## Homo sapiens FBN3 (Fibrillin-3)

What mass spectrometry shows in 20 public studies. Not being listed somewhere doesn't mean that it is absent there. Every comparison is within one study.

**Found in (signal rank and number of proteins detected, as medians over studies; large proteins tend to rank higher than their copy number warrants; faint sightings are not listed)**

  NP/inner annulus fibrosus: rank 430 of 990 (1 study)
  midbrain organoids: rank 1100 of 6300 (1 study)
  hESC-derived organoids: rank 2400 of 7200 (1 study)
  kidney organoids: rank 2000 of 3800 (2 studies, 1600 to 2500)
  iPSC-derived midbrain progenitor cells: rank 2700 of 6700 (1 study)
  iPSC-derived cardiomyocytes: rank 4300 of 11000 (1 study)
  mesenchymal stem cells: rank 3500 of 6800 (1 study)
  choroid plexus organoids: rank 3400 of 6300 (1 study)
  embryoid bodies: rank 4300 of 9500 (1 study)
  induced pluripotent stem cells: rank 5500 of 9600 (3 studies, 4700 to 5500)
  D283 Med cells: rank 6100 of 9600 (1 study)

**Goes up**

  embryoid bodies vs iPSCs, in embryoid bodies differentiated from human hi12 iPSCs vs human hi12 induced pluripotent stem cells: 1.7× (n=3)
  embryoid body differentiation vs undifferentiated stem cells, in embryoid bodies differentiated from human H9 embryonic stem cells vs human H9 embryonic stem cells: 1.6× (n=3)
  embryoid body differentiation vs undifferentiated stem cells, in embryoid bodies differentiated from human HS980 embryonic stem cells vs human HS980 embryonic stem cells: 1.7× (n=3)
  iPSC 201B7 vs parental dermal fibroblasts, in human induced pluripotent stem cells 201B7 vs human dermal fibroblasts HDF1388 in culture: quantified only in iPSC (n=3)
  day 11 of differentiation vs day 0 iPSCs, in human Ff-I01 iPSCs differentiated into hepatocyte-like cells in 2D culture: 1.7× (n=3)
  day 34 vs day 22 of differentiation, in kidney organoids differentiated from human induced pluripotent stem cells: 3.6× (n=3)

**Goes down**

  induced hepatocytes vs iPSCs, both control, in induced hepatocytes differentiated from human iPSCs in culture vs human induced pluripotent stem cells: quantified only in iPSC control (n=5)
  Ngn2-induced neurons (18 days) vs hiPSCs, in human hiPSC-derived Ngn2-induced neurons vs human hiPSCs: 2.5× (n=2)
  day 7 of neuronal induction vs undifferentiated iPSCs, in human iPSC-derived cells carrying doxycycline-inducible NGN2, cultured feeder-free: quantified only in iPSC (n=3)
  day 14 of neuronal induction vs undifferentiated iPSCs, in human iPSC-derived cells carrying doxycycline-inducible NGN2, cultured feeder-free: 8× (n=3)
  day 60 vs day 5 of maturation, cTnC D65A mutant, in human iPSC-derived cardiomyocytes: quantified only in D65A day 5 (n=3)
  iPSC-derived endothelial cells (day 21) vs undifferentiated iPSCs, in human iPSC-derived endothelial cells vs human induced pluripotent stem cells: quantified only in iPSC (n=3)
  day 17 of differentiation vs day 0, in human induced pluripotent stem cells differentiated into keratinocytes in culture: 1.6× (n=5)
  passage 0 vs day 17 of differentiation, in human induced pluripotent stem cells differentiated into keratinocytes in culture: 2.1× (n=5)
  day 3 of neuronal differentiation vs undifferentiated iPSCs, in human KOLF2.1J iPSCs differentiated into neurons in culture: 2.4× (n=5)